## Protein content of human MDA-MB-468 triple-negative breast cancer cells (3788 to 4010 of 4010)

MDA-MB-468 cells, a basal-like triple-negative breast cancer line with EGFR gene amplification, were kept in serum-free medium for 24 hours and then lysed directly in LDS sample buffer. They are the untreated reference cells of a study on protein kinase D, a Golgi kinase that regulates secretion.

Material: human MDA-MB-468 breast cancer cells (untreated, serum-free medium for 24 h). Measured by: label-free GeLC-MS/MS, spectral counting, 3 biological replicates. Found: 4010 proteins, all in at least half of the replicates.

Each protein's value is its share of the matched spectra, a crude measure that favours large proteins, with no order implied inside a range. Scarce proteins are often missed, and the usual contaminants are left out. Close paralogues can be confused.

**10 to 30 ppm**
Gene name	Accession	Protein
AAMP	Q13685	Angio-associated migratory cell protein
ACADS	P16219	Short-chain specific acyl-CoA dehydrogenase, mitochondrial
ACADSB	P45954	Short/branched chain specific acyl-CoA dehydrogenase, mitochondrial
ACAP2	Q15057	Arf-GAP with coiled-coil, ANK repeat and PH domain-containing protein 2
ACTN2	P35609	Alpha-actinin-2
ACTR10	Q9NZ32	Actin-related protein 10
ADPGK	Q9BRR6	ADP-dependent glucokinase
AGTRAP	Q6RW13	Type-1 angiotensin II receptor-associated protein
AKAP1	Q92667	A-kinase anchor protein 1, mitochondrial
AKT1	P31749	RAC-alpha serine/threonine-protein kinase
ALDH6A1	Q02252	Methylmalonate-semialdehyde/malonate-semialdehyde dehydrogenase [acylating], mitochondrial
ALG2	Q9H553	Alpha-1,3/1,6-mannosyltransferase ALG2
AMOT	Q4VCS5	Angiomotin
ANAPC5	Q9UJX4	Anaphase-promoting complex subunit 5
ANO6	Q4KMQ2	Anoctamin-6
APOL2	Q9BQE5	Apolipoprotein L2
ARFGEF1	Q9Y6D6	Brefeldin A-inhibited guanine nucleotide-exchange protein 1
ARHGAP32	A7KAX9	Rho GTPase-activating protein 32
ARHGEF6	Q15052	Rho guanine nucleotide exchange factor 6
ARID1B	Q8NFD5	AT-rich interactive domain-containing protein 1B
ARIH2	O95376	E3 ubiquitin-protein ligase ARIH2
ASH2L	Q9UBL3	Set1/Ash2 histone methyltransferase complex subunit ASH2
ATOX1	O00244	Copper transport protein ATOX1
ATP6V0A2	Q9Y487	V-type proton ATPase 116 kDa subunit a 2
ATPAF2	Q8N5M1	ATP synthase mitochondrial F1 complex assembly factor 2
B3GAT3	O94766	Galactosylgalactosylxylosylprotein 3-beta-glucuronosyltransferase 3
B4GALT1	P15291	Beta-1,4-galactosyltransferase 1
BABAM1	Q9NWV8	BRISC and BRCA1-A complex member 1
BAG3	O95817	BAG family molecular chaperone regulator 3
BCAT2	O15382	Branched-chain-amino-acid aminotransferase, mitochondrial
BRD3	Q15059	Bromodomain-containing protein 3
BUB1B	O60566	Mitotic checkpoint serine/threonine-protein kinase BUB1 beta
C11orf98	E9PRG8	Uncharacterized protein C11orf98
C1orf198	Q9H425	Uncharacterized protein C1orf198
C1orf50	Q9BV19	Uncharacterized protein C1orf50
CASKIN2	Q8WXE0	Caskin-2
CASP4/CASP5	P49662	Caspase-4
CASZ1	Q86V15	Zinc finger protein castor homolog 1
CCDC51	Q96ER9	Mitochondrial potassium channel
CCDC97	Q96F63	Coiled-coil domain-containing protein 97
CCDC9B	Q6ZUT6	Coiled-coil domain-containing protein 9B
CD276	Q5ZPR3	CD276 antigen
CDC16	Q13042	Cell division cycle protein 16 homolog
CDK9	P50750	Cyclin-dependent kinase 9
CEP192	Q8TEP8	Centrosomal protein of 192 kDa
CHCHD1	Q96BP2	Small ribosomal subunit protein mS37
CHD2	O14647	Chromodomain-helicase-DNA-binding protein 2
CHEK1	O14757	Serine/threonine-protein kinase Chk1
CIAO2A	Q9H5X1	Cytosolic iron-sulfur assembly component 2A
COG5	Q9UP83	Conserved oligomeric Golgi complex subunit 5
COG7	P83436	Conserved oligomeric Golgi complex subunit 7
COIL	P38432	Coilin
COQ8B	Q96D53	Atypical kinase COQ8B, mitochondrial
CRTC2	Q53ET0	CREB-regulated transcription coactivator 2
CWC15	Q9P013	Spliceosome-associated protein CWC15 homolog
CYP4X1	Q8N118	Cytochrome P450 4X1
DAPK3	O43293	Death-associated protein kinase 3
DCAKD	Q8WVC6	Dephospho-CoA kinase domain-containing protein
DDA1	Q9BW61	DET1- and DDB1-associated protein 1
DDX31	Q9H8H2	ATP-dependent DNA helicase DDX31
DNAJC19	Q96DA6	Mitochondrial import inner membrane translocase subunit TIM14
DNAJC6	O75061	Auxilin
DOP1B	Q9Y3R5	Protein DOP1B
DUS3L	Q96G46	tRNA-dihydrouridine(47) synthase [NAD(P)(+)]-like
EHMT1	Q9H9B1	Histone-lysine N-methyltransferase EHMT1
EIF2D	P41214	Eukaryotic translation initiation factor 2D
ERAL1	O75616	GTPase Era, mitochondrial
ERCC3	P19447	General transcription and DNA repair factor IIH helicase/translocase subunit XPB
FAHD1	Q6P587	Oxaloacetate tautomerase FAHD1, mitochondrial
FAM32A	Q9Y421	Protein FAM32A
FBXL18	Q96ME1	F-box/LRR-repeat protein 18
FCF1	Q9Y324	rRNA-processing protein FCF1 homolog
FNDC3B	Q53EP0	Fibronectin type III domain-containing protein 3B
GDPGP1	Q6ZNW5	GDP-D-glucose phosphorylase 1
GEMIN7	Q9H840	Gem-associated protein 7
GIT1	Q9Y2X7	ARF GTPase-activating protein GIT1
GLE1	Q53GS7	mRNA export factor GLE1
GMNN	O75496	Geminin
GMPR2	Q9P2T1	GMP reductase 2
GNL3L	Q9NVN8	Guanine nucleotide-binding protein-like 3-like protein
GPHN	Q9NQX3	Gephyrin
GPRC5A	Q8NFJ5	Retinoic acid-induced protein 3
HEMK2	Q9Y5N5	Methyltransferase HEMK2
HSPA2	P54652	Heat shock-related 70 kDa protein 2
HUS1	O60921	Checkpoint protein HUS1
IFI30	P13284	Gamma-interferon-inducible lysosomal thiol reductase
IGF2	P01344	Insulin-like growth factor 2
INPP5B	P32019	Type II inositol 1,4,5-trisphosphate 5-phosphatase
IRF2BP1	Q8IU81	Interferon regulatory factor 2-binding protein 1
ISG15	P05161	Ubiquitin-like protein ISG15
ISY1	Q9ULR0	Pre-mRNA-splicing factor ISY1 homolog
KCMF1	Q9P0J7	E3 ubiquitin-protein ligase KCMF1
KIRREL1	Q96J84	Kin of IRRE-like protein 1
L2HGDH	Q9H9P8	L-2-hydroxyglutarate dehydrogenase, mitochondrial
LCN2	P80188	Neutrophil gelatinase-associated lipocalin
LDAF1	Q96B96	Lipid droplet assembly factor 1
LNPK	Q9C0E8	Endoplasmic reticulum junction formation protein lunapark
LRRC20	Q8TCA0	Leucine-rich repeat-containing protein 20
LRRC8A	Q8IWT6	Volume-regulated anion channel subunit LRRC8A
LYRM7	Q5U5X0	Complex III assembly factor LYRM7
MALSU1	Q96EH3	Mitochondrial assembly of ribosomal large subunit protein 1
MAN1B1	Q9UKM7	Endoplasmic reticulum mannosyl-oligosaccharide 1,2-alpha-mannosidase
MAP3K5	Q99683	Mitogen-activated protein kinase kinase kinase 5
MBLAC2	Q68D91	Acyl-coenzyme A thioesterase MBLAC2
MBNL2	Q5VZF2	Muscleblind-like protein 2
MED1	Q15648	Mediator of RNA polymerase II transcription subunit 1
METTL2B/METTL2A	Q6P1Q9	tRNA N(3)-cytidine methyltransferase METTL2B
MMP24OS	A0A0U1RRL7	Protein MMP24OS
MOB2	Q70IA6	MOB kinase activator 2
MRPL2	Q5T653	Large ribosomal subunit protein uL2m
MRPL55	Q7Z7F7	Large ribosomal subunit protein mL55
MRPS21	P82921	Small ribosomal subunit protein bS21m
MRTFB	Q9ULH7	Myocardin-related transcription factor B
MTARC2/MTARC1	Q969Z3	Mitochondrial amidoxime reducing component 2
MTX3	Q5HYI7	Metaxin-3
MX1	P20591	Interferon-induced GTP-binding protein Mx1
NAV1/NAV2	Q8NEY1	Neuron navigator 1
NDE1/NDEL1	Q9NXR1	Nuclear distribution protein nudE homolog 1
NDUFAF7	Q7L592	Protein arginine methyltransferase NDUFAF7, mitochondrial
NECTIN1	Q15223	Nectin-1
NELFB	Q8WX92	Negative elongation factor B
NFATC2	Q13469	Nuclear factor of activated T-cells, cytoplasmic 2
NKIRAS2	Q9NYR9	NF-kappa-B inhibitor-interacting Ras-like protein 2
NNMT	P40261	Nicotinamide N-methyltransferase
NOL8	Q76FK4	Nucleolar protein 8
NOPCHAP1	Q8N5I9	NOP protein chaperone 1
NOTCH2/NOTCH2NLC/NOTCH2NLB/…	Q04721	Neurogenic locus notch homolog protein 2
NRK	Q7Z2Y5	Nik-related protein kinase
NUP62	P37198	Nuclear pore glycoprotein p62
OARD1	Q9Y530	ADP-ribose glycohydrolase OARD1
OAS3	Q9Y6K5	2'-5'-oligoadenylate synthase 3
ODR4	Q5SWX8	Protein odr-4 homolog
OGFOD1	Q8N543	Prolyl 3-hydroxylase OGFOD1
OXA1L	Q15070	Mitochondrial inner membrane protein OXA1L
OXSM	Q9NWU1	3-oxoacyl-[acyl-carrier-protein] synthase, mitochondrial
PARP2	Q9UGN5	Poly [ADP-ribose] polymerase 2
PCYT1A	P49585	Choline-phosphate cytidylyltransferase A
PDSS2	Q86YH6	All trans-polyprenyl-diphosphate synthase PDSS2
PELO	Q9BRX2	Protein pelota homolog
PHPT1	Q9NRX4	14 kDa phosphohistidine phosphatase
PHRF1	Q9P1Y6	PHD and RING finger domain-containing protein 1
PI4K2A	Q9BTU6	Phosphatidylinositol 4-kinase type 2-alpha
PIGS	Q96S52	GPI-anchor transamidase component PIGS
PIK3CB/PIK3CD	P42338	Phosphatidylinositol 4,5-bisphosphate 3-kinase catalytic subunit beta isoform
PIR	O00625	Pirin
PLBD2	Q8NHP8	Putative phospholipase B-like 2
PLK1	P53350	Serine/threonine-protein kinase PLK1
PMM1	Q92871	Phosphomannomutase 1
PNISR	Q8TF01	Arginine/serine-rich protein PNISR
POLR1F	Q3B726	DNA-directed RNA polymerase I subunit RPA43
POP7	O75817	Ribonuclease P protein subunit p20
PPCDC	Q96CD2	Phosphopantothenoylcysteine decarboxylase
PPIL3	Q9H2H8	Peptidyl-prolyl cis-trans isomerase-like 3
PPP2R5C	Q13362	Serine/threonine-protein phosphatase 2A 56 kDa regulatory subunit gamma isoform
PPP4R3B	Q5MIZ7	Serine/threonine-protein phosphatase 4 regulatory subunit 3B
PRKAA1/PRKAA2	Q13131	5'-AMP-activated protein kinase catalytic subunit alpha-1
PRKD2	Q9BZL6	Serine/threonine-protein kinase D2
PTDSS1	P48651	Phosphatidylserine synthase 1
PTPMT1	Q8WUK0	Phosphatidylglycerophosphatase and protein-tyrosine phosphatase 1
PUM2	Q8TB72	Pumilio homolog 2
PUSL1	Q8N0Z8	tRNA pseudouridine synthase-like 1
PVR	P15151	Poliovirus receptor
RABGEF1	Q9UJ41	Rab5 GDP/GTP exchange factor
RAD1	O60671	Cell cycle checkpoint protein RAD1
RBBP5	Q15291	Retinoblastoma-binding protein 5
RBL1	P28749	Retinoblastoma-like protein 1
RCN2	Q14257	Reticulocalbin-2
RDH13	Q8NBN7	Retinol dehydrogenase 13
RINT1	Q6NUQ1	RAD50-interacting protein 1
RNASEH1	O60930	Ribonuclease H1
RNASEH2C	Q8TDP1	Ribonuclease H2 subunit C
RPRD1A	Q96P16	Regulation of nuclear pre-mRNA domain-containing protein 1A
RRP7A	Q9Y3A4	Ribosomal RNA-processing protein 7 homolog A
RSBN1	Q5VWQ0	Lysine-specific demethylase 9
RXRB/RXRA/RXRG	P28702	Retinoic acid receptor RXR-beta
SAMHD1	Q9Y3Z3	Deoxynucleoside triphosphate triphosphohydrolase SAMHD1
SAP30BP	Q9UHR5	SAP30-binding protein
SCCPDH	Q8NBX0	Saccharopine dehydrogenase-like oxidoreductase
SFSWAP	Q12872	Splicing factor, suppressor of white-apricot homolog
SLAIN2	Q9P270	SLAIN motif-containing protein 2
SLC25A15	Q9Y619	Mitochondrial ornithine transporter 1
SLC25A22	Q9H936	Mitochondrial glutamate carrier 1
SLC30A7	Q8NEW0	Zinc transporter 7
SLC35A2	P78381	UDP-galactose translocator
SLC35F2	Q8IXU6	Solute carrier family 35 member F2
SLC6A14	Q9UN76	Sodium- and chloride-dependent neutral and basic amino acid transporter B(0+)
SLMAP	Q14BN4	Sarcolemmal membrane-associated protein
SNX18	Q96RF0	Sorting nexin-18
SNX4	O95219	Sorting nexin-4
SNX8	Q9Y5X2	Sorting nexin-8
SPTY2D1	Q68D10	Protein SPT2 homolog
STRA6	Q9BX79	Receptor for retinol uptake STRA6
SURF1	Q15526	Surfeit locus protein 1
SYNJ1	O43426	Synaptojanin-1
SYNJ2BP	P57105	Synaptojanin-2-binding protein
TAF4	O00268	Transcription initiation factor TFIID subunit 4
TFAP2A/TFAP2B/TFAP2E	P05549	Transcription factor AP-2-alpha
TIGAR	Q9NQ88	Fructose-2,6-bisphosphatase TIGAR
TIMM10B	Q9Y5J6	Mitochondrial import inner membrane translocase subunit Tim10 B
TIMM21	Q9BVV7	Mitochondrial import inner membrane translocase subunit Tim21
TIMM8B	Q9Y5J9	Mitochondrial import inner membrane translocase subunit Tim8 B
TLE1	Q04724	Transducin-like enhancer protein 1
TMEM109	Q9BVC6	Voltage-gated monoatomic cation channel TMEM109
TMEM223	A0PJW6	Transmembrane protein 223
TMEM40	Q8WWA1	Transmembrane protein 40
TMLHE	Q9NVH6	Trimethyllysine dioxygenase, mitochondrial
TMTC3/TMTC4	Q6ZXV5	Protein O-mannosyl-transferase TMTC3
TSC22D3	Q99576	TSC22 domain family protein 3
TSEN34	Q9BSV6	tRNA-splicing endonuclease subunit Sen34
TTC9	Q92623	Tetratricopeptide repeat protein 9A
TUT7	Q5VYS8	Terminal uridylyltransferase 7
UBE2G1	P62253	Ubiquitin-conjugating enzyme E2 G1
UBR7	Q8N806	Putative E3 ubiquitin-protein ligase UBR7
UFM1	P61960	Ubiquitin-fold modifier 1
UNC119B	A6NIH7	Protein unc-119 homolog B
UQCC1	Q9NVA1	Ubiquinol-cytochrome c reductase complex assembly factor 1
USP25	Q9UHP3	Ubiquitin carboxyl-terminal hydrolase 25
UTP3	Q9NQZ2	Something about silencing protein 10
VPS4A	Q9UN37	Vacuolar protein sorting-associated protein 4A
WDR13	Q9H1Z4	WD repeat-containing protein 13
YARS2	Q9Y2Z4	Tyrosine--tRNA ligase, mitochondrial
YTHDF1	Q9BYJ9	YTH domain-containing family protein 1
ZMYM2	Q9UBW7	Zinc finger MYM-type protein 2